Protein bicaudal D homolog 2 (Bicd2) in Mus musculus

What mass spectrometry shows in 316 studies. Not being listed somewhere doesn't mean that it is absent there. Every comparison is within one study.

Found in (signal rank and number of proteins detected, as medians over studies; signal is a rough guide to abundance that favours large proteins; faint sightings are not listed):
  3T3-L1 adipocytes — rank 220 of 2200 (1 study)
  tenocytes — rank 740 of 6200 (1 study)
  renal proximal tubule cells — rank 450 of 2000 (1 study)
  ML-1 cells — rank 910 of 7000 (1 study)
  spermatogonia — rank 1000 of 7300 (1 study)
  muscle stem cells — rank 1100 of 6900 (1 study)
  lung fibroblasts — rank 1100 of 7100 (1 study)
  heart left ventricle — rank 950 of 5000 (3 studies, 720 to 1600)
  paw skin — rank 1300 of 6900 (2 studies, 800 to 1700)
  liver sinusoidal endothelial cells — rank 1400 of 6500 (1 study)
  C2C12 cells — rank 1500 of 6100 (2 studies, 1100 to 1800)
  E0771 cells — rank 1500 of 6000 (1 study)
  liver endothelial cells — rank 1200 of 4100 (1 study)
  CLU177 cells — rank 1200 of 4100 (1 study)
  reprogrammed hepatocytes — rank 1200 of 3800 (1 study)
  glomeruli — rank 1900 of 9700 (1 study)
  lung adenocarcinoma cells — rank 1500 of 5500 (1 study)
  spermatocytes — rank 1700 of 7000 (1 study)
  diaphragm — rank 1600 of 6100 (1 study)
  glomerular endothelial cells — rank 1300 of 4000 (1 study)
  podocytes — rank 1500 of 5500 (2 studies, 1200 to 1900)
  embryonic fibroblasts — rank 1700 of 6400 (20 studies, middle half 1300 to 2400)
  spinal cord neural stem cells — rank 1600 of 5400 (1 study)
  cardiac endothelial cells — rank 1000 of 2100 (1 study)
  spinal cord stem cell cultures — rank 1600 of 4900 (1 study)
  C2C12 myotubes — rank 1400 of 3800 (3 studies, 700 to 2000)
  reticulocytes — rank 1000 of 2000 (1 study)
  B16-F10 cells — rank 2100 of 7400 (1 study)
  round spermatids — rank 2000 of 7000 (1 study)
  Th17 cells — rank 1900 of 6000 (1 study)
  cortical astrocytes — rank 2000 of 6500 (1 study)
  B16 cells — rank 1800 of 5600 (1 study)
  MEF cells — rank 1800 of 5100 (1 study)
  fibroblasts — rank 2000 of 6400 (2 studies, 1500 to 2600)
  C2C12 myoblasts — rank 1100 of 1700 (1 study)
  muscle satellite cells — rank 1300 of 2700 (1 study)
  kidney glomerulus — rank 2500 of 8800 (1 study)
  kidney medullary cells — rank 1700 of 4200 (1 study)
  glomerulus — rank 2200 of 6100 (3 studies, 690 to 2500)
  cortical cultures (Mus musculus with Human alphaherpesvirus 1) — rank 1800 of 4100 (1 study)
  left atrium — rank 2000 of 5300 (2 studies, 1500 to 2500)
  cytotoxic T cells — rank 2300 of 6600 (5 studies, 1600 to 2700)
  cortical cultures — rank 1900 of 4200 (1 study)
  full-grown oocytes — rank 1800 of 3800 (2 studies, 1600 to 1900)
  NSC-34 cells — rank 2300 of 6300 (1 study)
  Pfa1 cells — rank 1800 of 4100 (1 study)
  embryo head — rank 2500 of 7400 (1 study)
  bone marrow-derived macrophages — rank 2300 of 6200 (7 studies, 540 to 3500)
  cardiac outflow tract — rank 2400 of 6200 (1 study)
  skin — rank 2200 of 5400 (2 studies, 1700 to 2700)
  mesangial cells — rank 1800 of 3500 (1 study)
  Th2 cells — rank 2500 of 7200 (2 studies, 2300 to 2800)
  activated CD4+ T cells — rank 2000 of 4600 (2 studies, 1600 to 2500)
  right atrium — rank 2200 of 5500 (2 studies, 1800 to 2700)
  osteoclasts — rank 1800 of 3400 (1 study)
  induced regulatory T cells — rank 1800 of 3800 (1 study)
  NIH-3T3 cells — rank 2300 of 5800 (4 studies, 1400 to 2600)
  heart — rank 2000 of 4400 (23 studies, middle half 1800 to 2400)
  anterior presomitic mesoderm — rank 2700 of 7500 (1 study)
  oocytes — rank 1900 of 3900 (3 studies, 1600 to 4000)
  thoracic aorta — rank 2800 of 7900 (1 study)
  blood progenitor cells — rank 2800 of 8300 (1 study)
  MutuDC cells — rank 2500 of 6400 (1 study)
  pericytes — rank 2200 of 5000 (1 study)
  back skin — rank 1900 of 3600 (1 study)
  muscle — rank 1900 of 3500 (1 study)
  iKras PDAC cells — rank 2300 of 5100 (1 study)
  NCU10K cells — rank 2000 of 3600 (1 study)
  Hoxb8 progenitor cells — rank 2300 of 4800 (1 study)
  LLC cells — rank 2400 of 5500 (1 study)
  lung — rank 2500 of 5800 (17 studies, middle half 2100 to 2900)
  ovary — rank 2800 of 6900 (2 studies, 870 to 4700)
  RAW264.7 cells — rank 2400 of 5100 (4 studies, 750 to 3200)
  cortical neurons — rank 2600 of 5900 (4 studies, 2000 to 4000)
  bone marrow — rank 2900 of 7600 (2 studies, 2700 to 3200)
  CD8+ T cells — rank 2800 of 6800 (10 studies, middle half 2200 to 3700)
  testis — rank 3200 of 8900 (2 studies, 2200 to 4200)
  skeletal muscle — rank 2800 of 6500 (3 studies, 2500 to 5200)
  mini-oocytes — rank 2600 of 6000 (1 study)
  primary myoblasts — rank 2400 of 5000 (2 studies, 2400 to 2500)
  cortical neurons (Mus musculus with West Nile virus) — rank 2400 of 4800 (1 study)
  Hoxb8-derived macrophages — rank 2500 of 5100 (2 studies, 2400 to 2600)
  left ventricle — rank 2400 of 4800 (5 studies, 1600 to 3200)
  skin fibroblasts — rank 2600 of 5400 (1 study)
  cultured microglia — rank 2900 of 7000 (1 study)
  N9 microglia — rank 2800 of 6300 (1 study)
  brown adipose tissue — rank 2600 of 5300 (4 studies, 1800 to 3600)
  immortalized bone marrow-derived macrophages — rank 2500 of 5100 (3 studies, 1500 to 3800)
  femur — rank 2800 of 6200 (1 study)
  gonadal adipose tissue — rank 2800 of 6400 (1 study)
  RAW264.7 cells (Mus musculus with Streptococcus suis) — rank 1900 of 2800 (1 study)
  cortical GFP-negative cells — rank 2400 of 4700 (1 study)
  activated splenocytes — rank 2500 of 5000 (1 study)
  dorsal root ganglion — rank 3100 of 7900 (3 studies, 2400 to 4400)
  posterior presomitic mesoderm — rank 3100 of 7400 (1 study)
  right ventricle — rank 2500 of 4900 (3 studies, 1700 to 3100)
  lymph node T cells — rank 3000 of 7000 (1 study)
  cortico-hippocampal neurons — rank 2200 of 3800 (1 study)
  LM3 cells — rank 2700 of 5800 (1 study)
  forebrain — rank 3100 of 7600 (1 study)
  alveolar macrophages — rank 2300 of 4000 (1 study)
  mast cells — rank 2900 of 6600 (1 study)
  somites — rank 3200 of 7500 (1 study)
  adipose tissue — rank 2900 of 6500 (1 study)
  spinal cord macrophages — rank 3400 of 8400 (1 study)
  spleen — rank 3100 of 7000 (10 studies, middle half 2600 to 4300)
  epididymal white adipose tissue — rank 2900 of 6200 (3 studies, 1800 to 3800)
  macrophages — rank 2800 of 5500 (2 studies, 2700 to 2900)
  mIMCD-3 cells — rank 2700 of 5100 (2 studies, 2400 to 3000)
  T-cell blasts — rank 2400 of 4100 (1 study)
  natural killer cells — rank 2600 of 4600 (2 studies)
  forearm bone — rank 3100 of 6400 (1 study)
  retina — rank 3300 of 7300 (3 studies, 2400 to 5100)
  AML cells — rank 2900 of 5600 (1 study)
  visceral adipose tissue — rank 3600 of 8700 (1 study)
  striatum — rank 3400 of 7800 (3 studies, 3200 to 5300)
  hepatoma cells — rank 3600 of 8600 (1 study)
  T cells — rank 3200 of 6800 (2 studies, 3100 to 3300)
  sciatic nerve — rank 3100 of 6400 (5 studies, 420 to 4500)
  pancreatic cancer organoids — rank 2800 of 5100 (1 study)
  microglia — rank 3300 of 6800 (4 studies, 2300 to 3900)
  bEnd.3 cells — rank 3000 of 5600 (1 study)
  B cells — rank 3400 of 7200 (2 studies, 2100 to 4700)
  thymus — rank 3600 of 7900 (2 studies, 3400 to 3700)
  activated B cells — rank 3600 of 7800 (2 studies, 3300 to 3800)
  small cell lung cancer cells — rank 3100 of 5700 (1 study)
  astrocytes — rank 3400 of 6800 (2 studies, 3100 to 3600)
  Hoxb8-derived neutrophils — rank 2600 of 3900 (1 study)
  calvarial osteoblasts — rank 2900 of 4800 (1 study)
  hypothalamus — rank 3400 of 6800 (2 studies, 2800 to 3900)
  bone marrow monocytes — rank 2600 of 4100 (1 study)
  naive CD4+ T cells — rank 2700 of 4200 (2 studies, 2200 to 3100)
  subcutaneous adipose tissue — rank 3900 of 8700 (1 study)
  CD4+ T cells — rank 3500 of 7100 (6 studies, 1300 to 4800)
  GT1-7 cells — rank 2500 of 3700 (1 study)
  brain endothelial cells — rank 3100 of 5500 (3 studies, 2500 to 4400)
  pelvis — rank 3300 of 6100 (1 study)
  head — rank 3200 of 5800 (1 study)
  BV-2 cells — rank 3400 of 6200 (3 studies, 3300 to 4100)
  MII oocytes — rank 3100 of 5200 (2 studies, 2800 to 3400)
  stomach — rank 3700 of 7700 (3 studies, 3200 to 4400)
  brain — rank 3400 of 6400 (16 studies, middle half 2600 to 4200)
  cerebellum — rank 3400 of 6300 (2 studies, 3400 to 3500)
  immortalized macrophages — rank 3100 of 4900 (1 study)
  intestine — rank 3900 of 7800 (2 studies, 2800 to 5100)
  γδT17 cells — rank 3500 of 6100 (1 study)
  neocortex — rank 3200 of 5100 (1 study)
  preosteoclasts — rank 3300 of 5600 (1 study)
  J774A.1 cells — rank 3500 of 5900 (1 study)
  lung tumor — rank 3400 of 5500 (1 study)
  BMA3.1A7 cells — rank 3400 of 5500 (1 study)
  liver — rank 3500 of 5700 (15 studies, middle half 2100 to 4100)
  hippocampus — rank 3800 of 6600 (5 studies, 3500 to 5500)
  Ba/F3 cells — rank 3400 of 5300 (2 studies, 3300 to 3500)
  kidney — rank 3900 of 6800 (7 studies, 2800 to 4100)
  splenic red pulp macrophages — rank 3800 of 6400 (1 study)
  large intestine — rank 4100 of 7300 (1 study)
  small intestine — rank 3400 of 5200 (1 study)
  cerebral cortex — rank 4000 of 6800 (5 studies, 3000 to 4100)
  thalamus — rank 4500 of 8800 (1 study)
  hematopoietic progenitor cells — rank 3900 of 6600 (1 study)
  subcutaneous white adipose tissue — rank 3800 of 6100 (3 studies, 3000 to 4100)
  neuroblastoma tumor — rank 4400 of 8200 (2 studies, 4200 to 4700)
  CGR8 cells — rank 3900 of 6000 (1 study)
  embryonic stem cells — rank 4000 of 6400 (3 studies, 2600 to 5000)
  bone marrow inflammatory monocytes — rank 4100 of 6700 (1 study)
  pancreatic cancer cells — rank 4300 of 7100 (1 study)
  peritoneal macrophages — rank 4200 of 6800 (1 study)
  IMG microglial cells — rank 4600 of 7700 (2 studies, 4500 to 4600)
  gonadal white adipocytes — rank 4600 of 7600 (1 study)
  MH22a cells — rank 4300 of 6300 (1 study)
  primary neurons — rank 5200 of 9200 (1 study)
  hippocampal neurons — rank 4700 of 7300 (2 studies, 4000 to 5500)
  colon — rank 5300 of 8700 (2 studies, 4200 to 6400)
  Hepa 1-6 cells — rank 5400 of 7800 (1 study)

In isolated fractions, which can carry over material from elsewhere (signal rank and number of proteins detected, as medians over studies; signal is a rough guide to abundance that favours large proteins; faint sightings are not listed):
  heart left ventricle, soluble fraction — rank 830 of 5500 (1 study)
  primary myoblasts, cytoplasm — rank 690 of 3800 (1 study)
  C2C12 cells, cytoplasm — rank 1800 of 6900 (1 study)

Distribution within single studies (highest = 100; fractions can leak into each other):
  glomerular endothelial cells 100, mesangial cells 49, podocytes 39
  cultured microglia 100, BV-2 cells 39, microglia 14
  heart 100, subcutaneous white adipose tissue 54, gonadal adipose tissue 52, skeletal muscle 50, down to brain 25
  paw skin 100, dorsal spinal cord 46, dorsal root ganglion 10, sciatic nerve 9
  fractions of 4T1 cells: blebbisomes 100, motile vesicles 60, large extracellular vesicles 44, 2800 g pellet 40, down to small extracellular vesicles 29

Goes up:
  primary B cells from mouse lymph nodes, activated in culture; LPS + IL-4 stimulation vs naive: 9.3× (n=3)
  primary B cells from mouse lymph nodes; activated vs naive: 6.1× (n=3)
  CD19+ B cells sorted from lymph nodes of adult C57BL/6 mice; LPS and IL-4 (24 h) vs naive: 3.3× (n=3)
  B cells purified from lymph nodes of adult C57BL/6 mice; anti-CD40 (40 h) vs naive: 1.7× (n=3)
  B cells purified from lymph nodes of adult C57BL/6 mice; anti-CD40 + IL-4 (40 h) vs naive: 2.2× (n=3)
  B cells purified from lymph nodes of adult C57BL/6 mice; anti-IgM (40 h) vs naive: 3.4× (n=3)
  B cells purified from lymph nodes of adult C57BL/6 mice; anti-IgM + anti-CD40 (40 h) vs naive: 3.9× (n=3); this study has 2 more such comparisons
  cytoplasmic fraction of bone marrow cells from INR leukemic mice co-cultured with bone marrow endothelial cells; Compound 27 Elovl1 inhibitor (5 days) vs vehicle: 1.5× (n=3)
  CD8+ T cells from wild-type mice; CD3/CD28 stimulation for 48 h vs not stimulated, Foxk1 knockout: 1.7× (n=4)
  mouse E14Tg2a embryonic stem cells; 2iL to serum/LIF for 7 days vs 2iL: quantified only in SL day 7 (n=3)
  hearts of mice; AAV wild-type Rbm20 vs PBS, in wild-type mice: 1.3× (n=4)
  immortalized adult-derived mouse microglial (IMG) cells; LPS (24 h) vs untreated, in wild type cells: 1.5× (n=3)
  inguinal white adipose tissue of adult male C57BL/6J mice; high-fat diet-induced obesity vs chow-fed control: 1.8× (n=5)
  livers of adult female mice after 24 h fasting; hepatocyte Tsc1 knockout with RagA GTP vs wild type: 1.4× (n=4)
  cytoplasmic fraction of livers from 3-month-old C57BL/6 mice; hepatocyte-specific Atg7 knockout vs control: 3.1×
  mouse MBEC4 brain microvascular endothelial cells; low arginine vs normal arginine medium, both with GCN2iB: 1.6× (n=3)
  mouse MH22a hepatoma cells; tirapazamine-resistant subline (kept in 5 µM tirapazamine) vs parental line: 1.4× (n=3)
  oocytes isolated from mouse ovaries; postnatal day 5 vs day 2: 1.8× (n=6)
  primary myoblasts isolated from mouse gastrocnemius muscle and expanded in culture; ERK inhibitor (24 h) vs DMSO: 2.7× (n=3)
  sorted blood reticulocytes of mice; Ube2h conditional knockout vs wild type: 1.3× (n=3)
  sorted blood reticulocytes of mice; Ypel5 conditional knockout vs wild type: 1.4× (n=3)
  sorted blood reticulocytes of mice; Ube2h conditional knockout (Vav1-Cre) vs wild type: 1.6× (n=3)
  sorted blood reticulocytes of mice; Maea conditional knockout (Vav1-Cre) vs wild type: 2.4× (n=2)

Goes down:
  secreted proteins in concentrated culture supernatant of mouse 9091 pancreatic cancer cells; trametinib plus nintedanib (7 days) vs untreated: 1.9× (n=3)
  mouse Ba/F3 cells expressing FLT3-ITD with the insertion in the juxtamembrane domain; quizartinib (24 h) vs untreated: 1.8× (n=4)
  blastocysts from C57BL/6J female x PWK/PhJ male mice, cultured in vitro from 8-cell embryos vs full-grown oocytes of C57BL/6J female mice; blastocyst vs full-grown oocyte: quantified only in Full-grown oocyte (n=2)
  brain of C57BL/6J mice; 4 weeks vs 1 week of age: 1.8× (n=9)
  C2C12 mouse myotubes; sorafenib vs DMSO: 1.9× (n=3)
  in vitro activated cytotoxic T lymphocytes from mouse, maintained in IL-2; Usp30 knockout vs wild type, both restimulated with anti-CD3 for 4.5 h plus cycloheximide: 1.6× (n=4)
  cultured dorsal root ganglion explants of adult wild-type mice; oxaliplatin (50 uM, 48 h) vs vehicle: 1.6× (n=4)
  mouse embryonic fibroblasts and early iPSC colonies during reprogramming with Yamanaka factors; CYLD-deficient vs wild-type, day 4 of reprogramming: 1.9× (n=3)
  kidney of C57BL/6J mice; 4 weeks vs 1 week of age: 1.9× (n=10)
  quiescent primary lung fibroblasts from mice, grown to confluence in culture; 450 mOsm/l medium vs 350 mOsm/l control, both at 37 °C: 1.3× (n=2)
  macrophages differentiated in culture from mouse Hoxb8 progenitors with M-CSF; poly(I:C) (10 µg/ml, 24 h) vs untrained: 1.6× (n=4)
  oocyte-like cells (mini-oocytes) induced in culture from mouse embryonic stem cells vs fully grown oocytes collected from ovaries of mice; 4F mini-oocytes (day 21) vs in vivo fully grown oocytes: 2.4× (n=3)
  primary hepatocytes isolated from liver of adult male C57BL/6NTac mice and 2D-cultured vs liver of adult male C57BL/6NTac mice; 24 h 2D culture of primary hepatocytes vs whole liver: 1.7× (n=8)

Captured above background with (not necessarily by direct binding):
  streptavidin pull-downs of biotinylated proteins from cultured mouse embryonic cortical neurons; Myc-BirA*-TRIM9 deltaRING pull-down vs Myc-BirA* alone: 3.7× (n=2)
  streptavidin pull-downs of biotinylated proteins from cultured mouse embryonic cortical neurons; Myc-BirA*-TRIM67 deltaRING pull-down vs Myc-BirA* alone: 2.1× (n=2)
  streptavidin pull-downs of APEX2-biotinylated proteins from the striatum of adult mice with Anxa1-Cre-targeted dopamine axons; Anxa1-Cre APEX2 pull-down vs Cre-negative control, Lrrk2 G2019S vehicle: quantified only in G2019S vehicle (n=3)
  streptavidin pull-downs of APEX2-biotinylated proteins from the substantia nigra pars compacta of adult mice with Anxa1-Cre-targeted dopamine neurons; Anxa1-Cre APEX2 pull-down vs Cre-negative control, Lrrk2 G2019S vehicle: quantified only in G2019S vehicle (n=3)

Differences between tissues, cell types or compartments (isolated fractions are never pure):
  extracellular vesicles from mouse 4T1 breast cancer cells; MoVes vs small EVs: 2.1× higher (n=3)
  Mus musculus; GFP-positive interneurons vs GFP-negative cells, both sham: 1.9× higher (n=6)
  Mus musculus; cTECs vs mTECs: 1.4× higher (n=3)
  Mus musculus; dorsal spinal cord vs dorsal root ganglia: 4.4× higher (n=6)
  Mus musculus nuclear extract; lung vs liver, ZT7: 3.1× higher (n=3)
  Mus musculus nuclear extract; lung vs liver, ZT10: 4.9× higher (n=3)
  Mus musculus; mesangial cells vs endothelial cells: 2× lower (n=5)
  Mus musculus; podocytes vs endothelial cells: 2.1× lower (n=5)
  Mus musculus T-cell blasts; TIS vs parental cell lysate: 2.4× higher (n=3)
  Mus musculus T-cell blasts; exosomes vs parental cell lysate: 4.4× higher (n=3)
  Mus musculus T-cell blasts; TIS vs parental cell lysate: 4.5× higher (n=3)

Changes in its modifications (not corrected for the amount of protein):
  S331 phosphorylation (Q921C5): 3T3-L1 adipocytes differentiated in culture from fibroblasts; insulin stimulation vs no insulin, both untreated: 4.9× higher (n=4)
  S331 phosphorylation (Q921C5): mouse 3T3-L1 adipocytes differentiated in culture; insulin (100 nM, 10 min) vs no insulin, in control cells: 2.3× higher (n=6)
  S331 phosphorylation (Q921C5): mouse 3T3-L1 adipocytes differentiated in culture; insulin (100 nM, 10 min) vs no insulin, in dexamethasone-treated cells: quantified only in dex insulin (n=4)
  S331 phosphorylation (Q921C5): mouse 3T3-L1 adipocytes differentiated in culture; insulin (100 nM, 10 min) vs no insulin, in MPQ-treated cells: 5.1× higher (n=4)
  S331 phosphorylation (Q921C5): mouse Ba/F3 cells expressing FLT3-ITD with the insertion in the juxtamembrane domain; quizartinib (24 h) vs untreated: 4.4× lower (n=4)
  S331 phosphorylation (Q921C5): mouse NMuMG mammary epithelial cells stably expressing the indicated construct; Fgfr2 lacking exon 18 overexpression vs GFP: 2× higher (n=4)
  S336 phosphorylation (Q921C5): mouse 3T3-L1 adipocytes differentiated in culture; insulin (100 nM, 10 min) vs no insulin, in dexamethasone-treated cells: 6.6× higher (n=4)
  S411 phosphorylation (Q921C5): 3T3-L1 adipocytes differentiated in culture from fibroblasts; BCNU and auranofin (2 h) vs untreated, both without insulin: 2.2× higher (n=4)
  S411 phosphorylation (Q921C5): mouse Ba/F3 pro-B cells expressing JAK2; ruxolitinib and EPO vs EPO alone, wild-type JAK2: 5.9× lower (n=4)
  S411 phosphorylation (Q921C5): mouse Ba/F3 cells expressing FLT3-ITD with the insertion in the juxtamembrane domain; quizartinib (24 h) vs untreated: 2.4× lower (n=4)
  S578 phosphorylation (Q921C5): quiescent primary lung fibroblasts from mice, grown to confluence in culture; 450 mOsm/l medium vs 350 mOsm/l control, both at 37 °C: 1.5× lower (n=2)
  S578 phosphorylation (Q921C5): quiescent primary lung fibroblasts from mice, grown to confluence in culture; 32 °C vs 37 °C, both in 350 mOsm/l medium: 1.4× higher (n=2)
  S604 phosphorylation (Q921C5): mouse mammary tumour cells with a conditional p38a (Mapk14) allele, SILAC-labelled cultures, phosphopeptide-enriched; p38a deletion (4-hydroxytamoxifen) vs ethanol vehicle: 1.6× higher (n=7)
  S614 phosphorylation (Q921C5): mouse mammary tumour cells with a conditional p38a (Mapk14) allele, SILAC-labelled cultures, phosphopeptide-enriched; p38a deletion (4-hydroxytamoxifen) vs ethanol vehicle: 1.6× higher (n=7)
  S817 phosphorylation (Q921C5): mouse Ba/F3 pro-B cells expressing JAK2; EPO vs untreated, wild-type JAK2: 1.8× higher (n=4)
  S817 phosphorylation (Q921C5): mouse Ba/F3 pro-B cells expressing JAK2 V617F; Ybx1 shRNA knockdown vs non-targeting shRNA: 1.6× higher (n=4)
  S817 phosphorylation (Q921C5): Erk1-knockout, Erk2-null mouse embryonic stem cells expressing analogue-sensitive Erk2 Q103A and inducible cRAF-ErT2; 4OHT induction of cRAF-ErT2 (2 h) vs non-induced, both with DMSO: 1.7× higher (n=3)
  S819 phosphorylation (Q921C5): quiescent primary lung fibroblasts from mice, grown to confluence in culture; 32 °C vs 37 °C, both in 350 mOsm/l medium: 1.4× higher (n=2)